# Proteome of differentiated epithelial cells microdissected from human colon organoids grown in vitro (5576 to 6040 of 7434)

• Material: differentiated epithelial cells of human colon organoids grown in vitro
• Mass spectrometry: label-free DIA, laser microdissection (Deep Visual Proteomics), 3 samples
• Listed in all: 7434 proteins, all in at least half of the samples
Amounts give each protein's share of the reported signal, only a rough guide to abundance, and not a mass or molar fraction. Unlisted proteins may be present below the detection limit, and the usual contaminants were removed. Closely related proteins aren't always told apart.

5576. MAP3K7  12 ppm
5577. NOA1  12 ppm
5578. ZCCHC9  12 ppm
5579. CTU2  12 ppm
5580. DENND4A  12 ppm
5581. APOL2  12 ppm
5582. OVCA2  12 ppm
5583. SDAD1  12 ppm
5584. MBD1  12 ppm
5585. ZNF384  12 ppm
5586. TAF9  12 ppm
5587. VGLL4  12 ppm
5588. INTS4  12 ppm
5589. RAI1  12 ppm
5590. FGFR1OP2  12 ppm
5591. RBM45  12 ppm
5592. OSTC  12 ppm
5593. CEP76  12 ppm
5594. DNAJC16  12 ppm
5595. NUDT1  12 ppm
5596. PUSL1  12 ppm
5597. AP1AR  12 ppm
5598. TENT4B  12 ppm
5599. HDDC3  12 ppm
5600. SPPL2B  12 ppm
5601. SAAL1  12 ppm
5602. KCNN4  12 ppm
5603. CBL  12 ppm
5604. YIPF5  12 ppm
5605. NTHL1  12 ppm
5606. MTARC1  12 ppm
5607. TRAPPC10  12 ppm
5608. RHOBTB3  12 ppm
5609. DHX32  12 ppm
5610. FAM8A1  12 ppm
5611. HPF1  12 ppm
5612. FOXK2  12 ppm
5613. MBD3  12 ppm
5614. MARCHF5  12 ppm
5615. POGZ  12 ppm
5616. TARBP2  12 ppm
5617. CFB  12 ppm
5618. ISYNA1  12 ppm
5619. ARID2  12 ppm
5620. MIER3  12 ppm
5621. ERF  12 ppm
5622. ATM  12 ppm
5623. PTPN3  12 ppm
5624. PLS3  12 ppm
5625. LGR4  12 ppm
5626. VPS8  12 ppm
5627. TANC2  12 ppm
5628. STS  12 ppm
5629. CDK6  12 ppm
5630. PHF14  12 ppm
5631. POLG  12 ppm
5632. PSRC1  12 ppm
5633. BAHCC1  12 ppm
5634. MED28  12 ppm
5635. MED18  12 ppm
5636. MFGE8  12 ppm
5637. NOL12  12 ppm
5638. GTF2E2  12 ppm
5639. DNAJB14  12 ppm
5640. SLC25A15  12 ppm
5641. DTNBP1  12 ppm
5642. MAP3K4  12 ppm
5643. TRAPPC2/TRAPPC2B  12 ppm
5644. PGAP1  12 ppm
5645. KRCC1  12 ppm
5646. RAB23  12 ppm
5647. KDM4C  12 ppm
5648. SAMD4B  12 ppm
5649. PNPLA4  12 ppm
5650. CCZ1B/CCZ1  12 ppm
5651. BIRC2  12 ppm
5652. GGT6  12 ppm
5653. USP25  12 ppm
5654. OXR1  12 ppm
5655. TMEM53  12 ppm
5656. CAPN6  12 ppm
5657. MTG1  12 ppm
5658. AKAP10  12 ppm
5659. CEP170  12 ppm
5660. AVEN  12 ppm
5661. CDH11  12 ppm
5662. COQ3  12 ppm
5663. NEDD4  12 ppm
5664. IFT27  12 ppm
5665. SPAG1  12 ppm
5666. SIKE1  12 ppm
5667. OSBPL2  12 ppm
5668. KANK2  12 ppm
5669. POLR3E  12 ppm
5670. CHKA  12 ppm
5671. RAP1GAP  12 ppm
5672. CDYL  12 ppm
5673. LCK  12 ppm
5674. GRTP1  12 ppm
5675. KIAA1191  12 ppm
5676. BACE2  12 ppm
5677. CAMSAP1  12 ppm
5678. TADA3  12 ppm
5679. CTSL  12 ppm
5680. ATPAF2  12 ppm
5681. FGGY  12 ppm
5682. DMXL2  12 ppm
5683. THUMPD3  12 ppm
5684. OAF  12 ppm
5685. MTMR2  12 ppm
5686. CYP20A1  12 ppm
5687. AFF4  12 ppm
5688. MED15  12 ppm
5689. MUL1  12 ppm
5690. PLPP6  12 ppm
5691. GMFG  12 ppm
5692. ITGB2  12 ppm
5693. TRIM36  12 ppm
5694. CBX8  12 ppm
5695. DAXX  12 ppm
5696. ERAP2  12 ppm
5697. AGTRAP  12 ppm
5698. THAP11  12 ppm
5699. GORAB  12 ppm
5700. LPGAT1  12 ppm
5701. RRAGC  12 ppm
5702. RAB3IP  12 ppm
5703. REP15  12 ppm
5704. TRMT2A  12 ppm
5705. STAT2  12 ppm
5706. TC2N  12 ppm
5707. GPRIN2  12 ppm
5708. NIP7  12 ppm
5709. CABLES1  12 ppm
5710. ARK2N  12 ppm
5711. UBTD2  12 ppm
5712. WLS  12 ppm
5713. TBC1D9  12 ppm
5714. DIP2A  12 ppm
5715. AMY1B/AMY1C/AMY1A  12 ppm
5716. ARHGAP45  12 ppm
5717. EPM2AIP1  12 ppm
5718. GLDC  12 ppm
5719. STAU2  12 ppm
5720. AAMP  12 ppm
5721. VMA22  12 ppm
5722. MECP2  12 ppm
5723. RRP7A  12 ppm
5724. ATP13A2  12 ppm
5725. DCAF11  12 ppm
5726. LDB1  12 ppm
5727. CD276  12 ppm
5728. NOX1  12 ppm
5729. HLA-E  12 ppm
5730. PRCP  11 ppm
5731. CHCHD1  11 ppm
5732. HSDL1  11 ppm
5733. TOR2A  11 ppm
5734. POFUT2  11 ppm
5735. PSEN1  11 ppm
5736. PARG  11 ppm
5737. CPE  11 ppm
5738. SMYD3  11 ppm
5739. DNAJC30  11 ppm
5740. NEK3  11 ppm
5741. STK16  11 ppm
5742. SELENOP  11 ppm
5743. LBP  11 ppm
5744. SAMD9  11 ppm
5745. FXN  11 ppm
5746. MAD2L1BP  11 ppm
5747. USP28  11 ppm
5748. TM9SF1  11 ppm
5749. TYW5  11 ppm
5750. PLA2G4A  11 ppm
5751. MED17  11 ppm
5752. ALDH3B1  11 ppm
5753. RPP25  11 ppm
5754. MAP7D1  11 ppm
5755. DHX33  11 ppm
5756. SH3D21  11 ppm
5757. SYBU  11 ppm
5758. TAF6L  11 ppm
5759. IL32  11 ppm
5760. CDC37L1  11 ppm
5761. PCMTD1  11 ppm
5762. RMND1  11 ppm
5763. SLC25A40  11 ppm
5764. HOOK3  11 ppm
5765. CTDNEP1  11 ppm
5766. NUDT3  11 ppm
5767. CCDC91  11 ppm
5768. KNTC1  11 ppm
5769. ECD  11 ppm
5770. ENPP4  11 ppm
5771. TRAPPC11  11 ppm
5772. SMG8  11 ppm
5773. MT-CO3  11 ppm
5774. ATN1  11 ppm
5775. UQCC4  11 ppm
5776. SRGAP1  11 ppm
5777. MED12  11 ppm
5778. MYO5A  11 ppm
5779. MOSPD2  11 ppm
5780. RAP2A  11 ppm
5781. CDK5  11 ppm
5782. USP13  11 ppm
5783. PAN3  11 ppm
5784. FAM3B  11 ppm
5785. GINS2  11 ppm
5786. PPIP5K1  11 ppm
5787. MIEF1  11 ppm
5788. PIK3R2  11 ppm
5789. RIGI  11 ppm
5790. IRF2  11 ppm
5791. CRYM  11 ppm
5792. TGFBRAP1  11 ppm
5793. SIRT3  11 ppm
5794. MTMR12  11 ppm
5795. SEPTIN1  11 ppm
5796. ZNF395  11 ppm
5797. ARG2  11 ppm
5798. HIRIP3  11 ppm
5799. TMEM126B  11 ppm
5800. TBCEL  11 ppm
5801. CRTC2  11 ppm
5802. TMEM94  11 ppm
5803. SPNS1  11 ppm
5804. ECT2  11 ppm
5805. GDAP2  11 ppm
5806. CDHR1  11 ppm
5807. MRPL32  11 ppm
5808. PPCDC  11 ppm
5809. RGS3  11 ppm
5810. NHSL1  11 ppm
5811. CAMKK2  11 ppm
5812. RBPMS  11 ppm
5813. BAG4  11 ppm
5814. DEGS1  11 ppm
5815. ATP6V0A2  11 ppm
5816. PEX5  11 ppm
5817. VCAN  11 ppm
5818. SMOC1  11 ppm
5819. USP4  11 ppm
5820. SLC39A5  11 ppm
5821. AFAP1  11 ppm
5822. SP1  11 ppm
5823. FTSJ1  11 ppm
5824. SLC4A7  11 ppm
5825. DYM  11 ppm
5826. PHF23  11 ppm
5827. UQCC1  11 ppm
5828. CAPN8  11 ppm
5829. ADGRG6  11 ppm
5830. NAA30  11 ppm
5831. HMCN2  11 ppm
5832. BRAT1  11 ppm
5833. NMT2  11 ppm
5834. PABIR1  11 ppm
5835. LOXL4  11 ppm
5836. CASKIN2  11 ppm
5837. COMMD4  11 ppm
5838. UBE2S  11 ppm
5839. CTDSPL2  11 ppm
5840. NAAA  11 ppm
5841. CDK5RAP1  11 ppm
5842. BRD8  11 ppm
5843. ADGRA3  11 ppm
5844. YBEY  11 ppm
5845. DIPK2A  11 ppm
5846. TESK2  11 ppm
5847. ALG14  11 ppm
5848. SCPEP1  11 ppm
5849. ABO  11 ppm
5850. TAB2  11 ppm
5851. UBQLN4  11 ppm
5852. DHX57  11 ppm
5853. MED1  11 ppm
5854. SDK2  11 ppm
5855. KIF22  11 ppm
5856. FAM221A  11 ppm
5857. SEMA3B  11 ppm
5858. TNC  11 ppm
5859. GINS4  11 ppm
5860. ELP5  11 ppm
5861. MYZAP  11 ppm
5862. PTPRG  11 ppm
5863. ZNF787  11 ppm
5864. OTUD4  11 ppm
5865. GPATCH4  11 ppm
5866. GNPDA2  11 ppm
5867. CPVL  11 ppm
5868. ATAD2B  11 ppm
5869. THTPA  11 ppm
5870. PLXNB1  11 ppm
5871. TMEM54  11 ppm
5872. TMEM168  11 ppm
5873. NCOA3  11 ppm
5874. YBX2  11 ppm
5875. CRLF3  11 ppm
5876. CHEK2  11 ppm
5877. SPECC1L  11 ppm
5878. ATP9B  11 ppm
5879. FHOD1  11 ppm
5880. RBPJ  11 ppm
5881. CSNK1G2  11 ppm
5882. AKT2  11 ppm
5883. DLG5  11 ppm
5884. NRBF2  11 ppm
5885. KCNQ1  11 ppm
5886. NLRX1  11 ppm
5887. KLK12  11 ppm
5888. C6orf120  11 ppm
5889. PER3  11 ppm
5890. POLR2G  11 ppm
5891. CPM  11 ppm
5892. ATRX  11 ppm
5893. ADA  11 ppm
5894. C4orf33  11 ppm
5895. SCD5  11 ppm
5896. WDR59  11 ppm
5897. IL37  11 ppm
5898. NEU1  11 ppm
5899. RCCD1  11 ppm
5900. PTDSS1  11 ppm
5901. SH3RF1  11 ppm
5902. PUM2  11 ppm
5903. TIMM23  11 ppm
5904. RBMXL1  11 ppm
5905. ARHGAP42  11 ppm
5906. MRPS18C  11 ppm
5907. PARL  11 ppm
5908. TEAD1  11 ppm
5909. ATP11B  11 ppm
5910. URGCP  11 ppm
5911. SMPD1  11 ppm
5912. CCDC85C  11 ppm
5913. OSBPL5  11 ppm
5914. LGR5  11 ppm
5915. RMDN2  11 ppm
5916. VEZF1  11 ppm
5917. ALG6  11 ppm
5918. CASP1  11 ppm
5919. ACSM5  11 ppm
5920. IFI30  11 ppm
5921. SAMD1  11 ppm
5922. ALDH1L2  11 ppm
5923. RTF2  11 ppm
5924. ERCC2  11 ppm
5925. EVI5L  11 ppm
5926. CRBN  11 ppm
5927. SNX13  11 ppm
5928. PDLIM7  11 ppm
5929. SLC25A17  11 ppm
5930. IGSF9  11 ppm
5931. ZNF468  11 ppm
5932. PI4KB  11 ppm
5933. SCRN3  11 ppm
5934. PMF1  11 ppm
5935. PLEKHA2  11 ppm
5936. DTNA  11 ppm
5937. TAF6  11 ppm
5938. MACC1  11 ppm
5939. ADCY6  11 ppm
5940. APTX  11 ppm
5941. RETREG2  11 ppm
5942. ABL1  11 ppm
5943. ENTPD8  11 ppm
5944. SIDT2  11 ppm
5945. GALNT10  11 ppm
5946. OGFOD1  10 ppm
5947. NDUFAF5  10 ppm
5948. ADISSP  10 ppm
5949. PDPK1  10 ppm
5950. ANXA10  10 ppm
5951. ZNF830  10 ppm
5952. CLEC16A  10 ppm
5953. MUC7  10 ppm
5954. ARIH2  10 ppm
5955. CNPY4  10 ppm
5956. SLCO2B1  10 ppm
5957. SMARCD1  10 ppm
5958. MRFAP1  10 ppm
5959. PPP2CB  10 ppm
5960. FRMD5  10 ppm
5961. IFITM3  10 ppm
5962. CHTF8  10 ppm
5963. ANXA9  10 ppm
5964. ADAMTS17  10 ppm
5965. MAEA  10 ppm
5966. DUOX1  10 ppm
5967. PTDSS2  10 ppm
5968. ATF2  10 ppm
5969. PEX11G  10 ppm
5970. ITGA1  10 ppm
5971. PBK  10 ppm
5972. MFN1  10 ppm
5973. CYB5R4  10 ppm
5974. PLD2  10 ppm
5975. TYMS  10 ppm
5976. TTC17  10 ppm
5977. MNAT1  10 ppm
5978. WDR4  10 ppm
5979. NOL8  10 ppm
5980. ALG12  10 ppm
5981. ADIRF  10 ppm
5982. TRIM15  10 ppm
5983. KCTD18  10 ppm
5984. PIGG  10 ppm
5985. VSIG10L  10 ppm
5986. ZFC3H1  10 ppm
5987. ASRGL1  10 ppm
5988. PIAS2  10 ppm
5989. PIP5K1A  10 ppm
5990. IDS  10 ppm
5991. SPC24  10 ppm
5992. ZNF512  10 ppm
5993. MAP3K20  10 ppm
5994. SIPA1L1  10 ppm
5995. GLA  10 ppm
5996. TESC  10 ppm
5997. ARHGEF37  10 ppm
5998. CADM4  10 ppm
5999. TRAF4  10 ppm
6000. RIF1  10 ppm
6001. UBL3  10 ppm
6002. PPP4R3B  10 ppm
6003. UBE2C  10 ppm
6004. CCNYL1  10 ppm
6005. TNFRSF11A  10 ppm
6006. PIGU  10 ppm
6007. ABHD17B  10 ppm
6008. USP43  10 ppm
6009. NFAT5  10 ppm
6010. TOP3B  10 ppm
6011. CMSS1  10 ppm
6012. FOXJ3  10 ppm
6013. PLK1  10 ppm
6014. MRTFA  10 ppm
6015. OLFML3  10 ppm
6016. RXRA  10 ppm
6017. SSH2  10 ppm
6018. RANGRF  10 ppm
6019. CHAC2  10 ppm
6020. SHKBP1  10 ppm
6021. PHETA1  10 ppm
6022. UXS1  10 ppm
6023. AKTIP  10 ppm
6024. INO80  10 ppm
6025. HAUS5  10 ppm
6026. TBC1D24  10 ppm
6027. ZMYM4  10 ppm
6028. LRIF1  10 ppm
6029. PSMG3  10 ppm
6030. KTI12  10 ppm
6031. SMC5  10 ppm
6032. RPP38  10 ppm
6033. DLGAP4  10 ppm
6034. ZKSCAN1  10 ppm
6035. FBXL18  10 ppm
6036. HMG20B  10 ppm
6037. HLCS  10 ppm
6038. DMKN  10 ppm
6039. BTN2A1  10 ppm
6040. PDCL  10 ppm